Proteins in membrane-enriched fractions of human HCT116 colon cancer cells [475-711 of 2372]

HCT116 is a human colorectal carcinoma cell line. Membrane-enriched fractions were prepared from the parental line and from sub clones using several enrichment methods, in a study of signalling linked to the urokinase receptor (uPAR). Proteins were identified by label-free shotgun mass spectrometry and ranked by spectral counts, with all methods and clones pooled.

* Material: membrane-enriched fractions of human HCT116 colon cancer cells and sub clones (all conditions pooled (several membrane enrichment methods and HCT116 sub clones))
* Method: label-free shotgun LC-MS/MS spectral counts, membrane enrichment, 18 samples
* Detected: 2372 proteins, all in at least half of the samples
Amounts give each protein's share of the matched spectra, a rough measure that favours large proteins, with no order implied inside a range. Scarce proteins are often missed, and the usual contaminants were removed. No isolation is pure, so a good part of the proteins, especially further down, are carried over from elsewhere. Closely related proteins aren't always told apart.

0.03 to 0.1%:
* ACACA, Acetyl-CoA carboxylase 1 [Q13085]
* ACAD9, Complex I assembly factor ACAD9, mitochondrial [Q9H845]
* ACIN1, Apoptotic chromatin condensation inducer in the nucleus [Q9UKV3]
* ACTN1, Alpha-actinin-1 [P12814]
* ACTR1A, Alpha-centractin [P61163]
* ADAM10, Disintegrin and metalloproteinase domain-containing protein 10 [O14672]
* AGK, Acylglycerol kinase, mitochondrial [Q53H12]
* AHSA1, Activator of 90 kDa heat shock protein ATPase homolog 1 [O95433]
* ALDH7A1, Alpha-aminoadipic semialdehyde dehydrogenase [P49419]
* API5, Apoptosis inhibitor 5 [Q9BZZ5]
* ARL8B, ADP-ribosylation factor-like protein 8B [Q9NVJ2]
* ATP13A1, Endoplasmic reticulum transmembrane helix translocase [Q9HD20]
* ATP1A2, Sodium/potassium-transporting ATPase subunit alpha-2 [P50993]
* ATP2B4, Plasma membrane calcium-transporting ATPase 4 [P23634]
* ATP5ME, ATP synthase F(0) complex subunit e, mitochondrial [P56385]
* BCAM, Basal cell adhesion molecule [P50895]
* BCAP31, B-cell receptor-associated protein 31 [P51572]
* BOP1, Ribosome biogenesis protein BOP1 [Q14137]
* BYSL, Bystin [Q13895]
* C14orf166, UPF0568 protein C14orf166 [CN166_HUMAN]
* CAP1, Adenylyl cyclase-associated protein 1 [Q01518]
* CBX3, Chromobox protein homolog 3 [Q13185]
* CCAR2, Cell cycle and apoptosis regulator protein 2 [Q8N163]
* CCDC47, PAT complex subunit CCDC47 [Q96A33]
* CD44, CD44 antigen [P16070]
* CD59, CD59 glycoprotein [P13987]
* CD81, CD81 antigen [P60033]
* CD9, CD9 antigen [P21926]
* CDC5L, Cell division cycle 5-like protein [Q99459]
* CDH1, Cadherin-1 [P12830]
* CLIC1, Chloride intracellular channel protein 1 [O00299]
* COPB1, Coatomer subunit beta [P53618]
* COPB2, Coatomer subunit beta' [P35606]
* COPG1, Coatomer subunit gamma-1 [Q9Y678]
* COTL1, Coactosin-like protein [Q14019]
* COX6B1, Cytochrome c oxidase subunit 6B1 [P14854]
* CPD, Carboxypeptidase D [O75976]
* CPNE3, Copine-3 [O75131]
* CS, Citrate synthase, mitochondrial [O75390]
* DBN1, Drebrin [Q16643]
* DCBLD2, Discoidin, CUB and LCCL domain-containing protein 2 [Q96PD2]
* DDB1, DNA damage-binding protein 1 [Q16531]
* DDRGK1, DDRGK domain-containing protein 1 [Q96HY6]
* DDX18, ATP-dependent RNA helicase DDX18 [Q9NVP1]
* DDX46, Probable ATP-dependent RNA helicase DDX46 [Q7L014]
* DHCR24, Delta(24)-sterol reductase [Q15392]
* DKC1, H/ACA ribonucleoprotein complex subunit DKC1 [O60832]
* DLD, Dihydrolipoyl dehydrogenase, mitochondrial [P09622]
* DLST, Dihydrolipoyllysine-residue succinyltransferase component of 2-oxoglutarate dehydrogenase complex, mitochondrial [P36957]
* DNAJC11, DnaJ homolog subfamily C member 11 [Q9NVH1]
* EEF1D, Elongation factor 1-delta [P29692]
* EIF2S1, Eukaryotic translation initiation factor 2 subunit 1 [P05198]
* EIF2S2, Eukaryotic translation initiation factor 2 subunit 2 [P20042]
* EIF3B, Eukaryotic translation initiation factor 3 subunit B [P55884]
* EIF3L, Eukaryotic translation initiation factor 3 subunit L [Q9Y262]
* EIF4A3, Eukaryotic initiation factor 4A-III [P38919]
* ELAVL1, ELAV-like protein 1 [Q15717]
* ENDOD1, Endonuclease domain-containing 1 protein [O94919]
* ENO3, Beta-enolase [P13929]
* ERGIC1, Endoplasmic reticulum-Golgi intermediate compartment protein 1 [Q969X5]
* ERMP1, Endoplasmic reticulum metallopeptidase 1 [Q7Z2K6]
* ERP44, Endoplasmic reticulum resident protein 44 [Q9BS26]
* ETFA, Electron transfer flavoprotein subunit alpha, mitochondrial [P13804]
* EWSR1, RNA-binding protein EWS [Q01844]
* FAF2, FAS-associated factor 2 [Q96CS3]
* FAM120A, Constitutive coactivator of PPAR-gamma-like protein 1 [Q9NZB2]
* FAT1, Protocadherin Fat 1 [Q14517]
* FDXR, NADPH:adrenodoxin oxidoreductase, mitochondrial [P22570]
* FEN1, Flap endonuclease 1 [P39748]
* FLOT2, Flotillin-2 [Q14254]
* FUS, RNA-binding protein FUS [P35637]
* FXR1, RNA-binding protein FXR1 [P51114]
* G6PD, Glucose-6-phosphate 1-dehydrogenase [P11413]
* GARS1, Glycine--tRNA ligase [P41250]
* GDI2, Rab GDP dissociation inhibitor beta [P50395]
* GLUD1, Glutamate dehydrogenase 1, mitochondrial [P00367]
* GNAI3, Guanine nucleotide-binding protein G(i) subunit alpha-3 [P08754]
* GNB2, Guanine nucleotide-binding protein G(I)/G(S)/G(T) subunit beta-2 [P62879]
* GNL3, Guanine nucleotide-binding protein-like 3 [Q9BVP2]
* H3-3A, Histone H3.3 [P84243]
* HLA-B, HLA class I histocompatibility antigen, B alpha chain [P01889]
* HMGA2, High mobility group protein HMGI-C [P52926]
* HMGB2, High mobility group protein B2 [P26583]
* HSDL1, Inactive hydroxysteroid dehydrogenase-like protein 1 [Q3SXM5]
* IDH1, Isocitrate dehydrogenase [NADP] cytoplasmic [O75874]
* IGF2BP2, Insulin-like growth factor 2 mRNA-binding protein 2 [Q9Y6M1]
* ILVBL, Acetolactate synthase-like protein [ILVBL_HUMAN]
* IPO5, Importin-5 [O00410]
* ITGAV, Integrin alpha-V [P06756]
* KHSRP, Far upstream element-binding protein 2 [Q92945]
* KIF5B, Kinesin-1 heavy chain [P33176]
* KTN1, Kinectin [Q86UP2]
* LAMP1, Lysosome-associated membrane glycoprotein 1 [P11279]
* LAP3, Cytosol aminopeptidase [P28838]
* LDHA, L-lactate dehydrogenase A chain [P00338]
* LEMD3, Inner nuclear membrane protein Man1 [Q9Y2U8]
* LGALS3BP, Galectin-3-binding protein [Q08380]
* LPCAT1, Lysophosphatidylcholine acyltransferase 1 [Q8NF37]
* LRRC47, Leucine-rich repeat-containing protein 47 [Q8N1G4]
* LSS, Lanosterol synthase [ERG7_HUMAN]
* LTA4H, Leukotriene A-4 hydrolase [P09960]
* LYN, Tyrosine-protein kinase Lyn [P07948]
* M6PR, Cation-dependent mannose-6-phosphate receptor [P20645]
* MAGEB2, Melanoma-associated antigen B2 [O15479]
* MAN1A1, Mannosyl-oligosaccharide 1,2-alpha-mannosidase IA [P33908]
* MARS1, Methionine--tRNA ligase, cytoplasmic [P56192]
* MBOAT7, Membrane-bound acylglycerophosphatidylinositol O-acyltransferase MBOAT7 [Q96N66]
* MDC1, Mediator of DNA damage checkpoint protein 1 [Q14676]
* MDH1, Malate dehydrogenase, cytoplasmic [P40925]
* MIA3, Melanoma inhibitory activity protein 3 [MIA3_HUMAN]
* MTHFD1, C-1-tetrahydrofolate synthase, cytoplasmic [P11586]
* MYL12A, Myosin regulatory light chain 12A [P19105]
* MYO6, Unconventional myosin-VI [Q9UM54]
* NAP1L1, Nucleosome assembly protein 1-like 1 [P55209]
* NCEH1, Neutral cholesterol ester hydrolase 1 [Q6PIU2]
* NCLN, BOS complex subunit NCLN [Q969V3]
* NDUFB4, NADH dehydrogenase [ubiquinone] 1 beta subcomplex subunit 4 [O95168]
* NDUFB9, NADH dehydrogenase [ubiquinone] 1 beta subcomplex subunit 9 [Q9Y6M9]
* NDUFS2, NADH dehydrogenase [ubiquinone] iron-sulfur protein 2, mitochondrial [O75306]
* NDUFS8, NADH dehydrogenase [ubiquinone] iron-sulfur protein 8, mitochondrial [O00217]
* NDUFV2, NADH dehydrogenase [ubiquinone] flavoprotein 2, mitochondrial [P19404]
* NME1, Nucleoside diphosphate kinase A [P15531]
* NONO, Non-POU domain-containing octamer-binding protein [Q15233]
* NUCB1, Nucleobindin-1 [Q02818]
* OAT, Ornithine aminotransferase, mitochondrial [P04181]
* OPA1, Dynamin-like GTPase OPA1, mitochondrial [O60313]
* PARK7, Parkinson disease protein 7 [Q99497]
* PDIA6, Protein disulfide-isomerase A6 [Q15084]
* PDS5A, Sister chromatid cohesion protein PDS5 homolog A [Q29RF7]
* PES1, Pescadillo homolog [O00541]
* PFKM, ATP-dependent 6-phosphofructokinase, muscle type [P08237]
* PFN1, Profilin-1 [P07737]
* PGAM1, Phosphoglycerate mutase 1 [P18669]
* PGM1, Phosphoglucomutase-1 [P36871]
* PKP3, Plakophilin-3 [Q9Y446]
* PNPLA6, Patatin-like phospholipase domain-containing protein 6 [Q8IY17]
* PRDX2, Peroxiredoxin-2 [P32119]
* PRDX3, Thioredoxin-dependent peroxide reductase, mitochondrial [P30048]
* PRKCSH, Glucosidase 2 subunit beta [P14314]
* PRPF19, Pre-mRNA-processing factor 19 [Q9UMS4]
* PSIP1, PC4 and SFRS1-interacting protein [O75475]
* PSMA1, Proteasome subunit alpha type-1 [P25786]
* PSMA7, Proteasome subunit alpha type-7 [O14818]
* PSMC6, 26S proteasome regulatory subunit 10B [P62333]
* PSMD1, 26S proteasome non-ATPase regulatory subunit 1 [Q99460]
* PSMD11, 26S proteasome non-ATPase regulatory subunit 11 [O00231]
* PSMD2, 26S proteasome non-ATPase regulatory subunit 2 [Q13200]
* PSMD3, 26S proteasome non-ATPase regulatory subunit 3 [O43242]
* PTGES2, Prostaglandin E synthase 2 [Q9H7Z7]
* PTGFRN, Prostaglandin F2 receptor negative regulator [Q9P2B2]
* PYCR1, Pyrroline-5-carboxylate reductase 1, mitochondrial [P32322]
* PYGL, Glycogen phosphorylase, liver form [P06737]
* QARS1, Glutamine--tRNA ligase [P47897]
* RAB1B, Ras-related protein Rab-1B [Q9H0U4]
* RAB35, Ras-related protein Rab-35 [Q15286]
* RAB5C, Ras-related protein Rab-5C [P51148]
* RAC1, Ras-related C3 botulinum toxin substrate 1 [P63000]
* RALA, Ras-related protein Ral-A [P11233]
* RAP1A, Ras-related protein Rap-1A [P62834]
* RBBP4, Histone-binding protein RBBP4 [Q09028]
* RBM14, RNA-binding protein 14 [Q96PK6]
* RBM39, RNA-binding protein 39 [Q14498]
* RCC1, Regulator of chromosome condensation [P18754]
* RCC2, Protein RCC2 [Q9P258]
* REEP5, Receptor expression-enhancing protein 5 [Q00765]
* RPA1, Replication protein A 70 kDa DNA-binding subunit [P27694]
* RPL11, Large ribosomal subunit protein uL5 [P62913]
* RPL24, Large ribosomal subunit protein eL24 [P83731]
* RPL27, Large ribosomal subunit protein eL27 [P61353]
* RPL29, Large ribosomal subunit protein eL29 [P47914]
* RPL30, Large ribosomal subunit protein eL30 [P62888]
* RPL31, Large ribosomal subunit protein eL31 [P62899]
* RPL34, Large ribosomal subunit protein eL34 [P49207]
* RPLP1, Large ribosomal subunit protein P1 [P05386]
* RPS15A, Small ribosomal subunit protein uS8 [P62244]
* RPS17, Small ribosomal subunit protein eS17 [P08708]
* RTCB, RNA-splicing ligase RtcB homolog [Q9Y3I0]
* RTN4, Reticulon-4 [Q9NQC3]
* S100A10, Protein S100-A10 [P60903]
* S100A14, Protein S100-A14 [Q9HCY8]
* S100A16, Protein S100-A16 [Q96FQ6]
* SACM1L, Phosphatidylinositol-3-phosphatase SAC1 [Q9NTJ5]
* SAMM50, Sorting and assembly machinery component 50 homolog [Q9Y512]
* SCAMP3, Secretory carrier-associated membrane protein 3 [O14828]
* SDHA, Succinate dehydrogenase [ubiquinone] flavoprotein subunit, mitochondrial [P31040]
* SEC61A1, Protein transport protein Sec61 subunit alpha isoform 1 [P61619]
* SEC61B, Protein transport protein Sec61 subunit beta [P60468]
* SEPTIN9, Septin-9 [Q9UHD8]
* SERPINH1, Serpin H1 [P50454]
* SF3B2, Splicing factor 3B subunit 2 [Q13435]
* SFXN3, Sideroflexin-3 [Q9BWM7]
* SKP1, S-phase kinase-associated protein 1 [P63208]
* SLC25A10, Mitochondrial dicarboxylate carrier [Q9UBX3]
* SLC25A11, Mitochondrial 2-oxoglutarate/malate carrier protein [Q02978]
* SLC25A22, Mitochondrial glutamate carrier 1 [Q9H936]
* SLC25A4, ADP/ATP translocase 1 [P12235]
* SLC27A2, Long-chain fatty acid transport protein 2 [O14975]
* SLC38A2, Sodium-coupled neutral amino acid symporter 2 [Q96QD8]
* SLIRP, SRA stem-loop-interacting RNA-binding protein, mitochondrial [Q9GZT3]
* SMPD4, Sphingomyelin phosphodiesterase 4 [Q9NXE4]
* SNRPA1, U2 small nuclear ribonucleoprotein A' [P09661]
* SNRPD2, Small nuclear ribonucleoprotein Sm D2 [P62316]
* SPR, Sepiapterin reductase [P35270]
* SQRDL, Sulfide:quinone oxidoreductase, mitochondrial [SQRD_HUMAN]
* SRP14, Signal recognition particle 14 kDa protein [P37108]
* SRPRA, Signal recognition particle receptor subunit alpha [P08240]
* SSFA2, Sperm-specific antigen 2 [SSFA2_HUMAN]
* SSR1, Translocon-associated protein subunit alpha [P43307]
* SSR4, Translocon-associated protein subunit delta [P51571]
* ST13/ST13P5, Hsc70-interacting protein [P50502]
* ST14, Suppressor of tumorigenicity 14 protein [Q9Y5Y6]
* STX7, Syntaxin-7 [O15400]
* SUN1, SUN domain-containing protein 1 [O94901]
* TBL2, Transducin beta-like protein 2 [Q9Y4P3]
* TBL3, Transducin beta-like protein 3 [Q12788]
* THRAP3, Thyroid hormone receptor-associated protein 3 [Q9Y2W1]
* TIMM50, Mitochondrial import inner membrane translocase subunit TIM50 [Q3ZCQ8]
* TLN1, Talin-1 [Q9Y490]
* TMED7, Transmembrane emp24 domain-containing protein 7 [Q9Y3B3]
* TMED9, Transmembrane emp24 domain-containing protein 9 [Q9BVK6]
* TMEM43, Transmembrane protein 43 [Q9BTV4]
* TPM4, Tropomyosin alpha-4 chain [P67936]
* TXN, Thioredoxin [P10599]
* UBAP2L, Ubiquitin-associated protein 2-like [Q14157]
* UBR4, E3 ubiquitin-protein ligase UBR4 [Q5T4S7]
* UFL1, E3 UFM1-protein ligase 1 [O94874]
* UQCRQ, Cytochrome b-c1 complex subunit 8 [O14949]
* USMG5, Up-regulated during skeletal muscle growth protein 5 [USMG5_HUMAN]
* USP39, U4/U6.U5 tri-snRNP-associated protein 2 [SNUT2_HUMAN]
* VAMP3, Vesicle-associated membrane protein 3 [Q15836]
* VPS35, Vacuolar protein sorting-associated protein 35 [Q96QK1]
* WFS1, Wolframin [O76024]
* XRN2, 5'-3' exoribonuclease 2 [Q9H0D6]
* YARS1, Tyrosine--tRNA ligase, cytoplasmic [P54577]
* YME1L1, ATP-dependent zinc metalloprotease YME1L1 [Q96TA2]
* YWHAE, 14-3-3 protein epsilon [P62258]
* YWHAQ, 14-3-3 protein theta [P27348]